# Hypsibius exemplaris BV898_10040 (UDP-glucuronosyltransferase)

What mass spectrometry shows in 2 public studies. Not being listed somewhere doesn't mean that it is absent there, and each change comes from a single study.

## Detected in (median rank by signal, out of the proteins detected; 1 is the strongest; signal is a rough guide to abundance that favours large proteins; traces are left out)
- whole organism [rank 320 of 2700 (1 study)]
- whole body [rank 1300 of 2000 (1 study)]

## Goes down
- 500 Gy gamma irradiation with 18 h recovery vs untreated, in whole adult Hypsibius exemplaris tardigrades: 3.7× (n=3)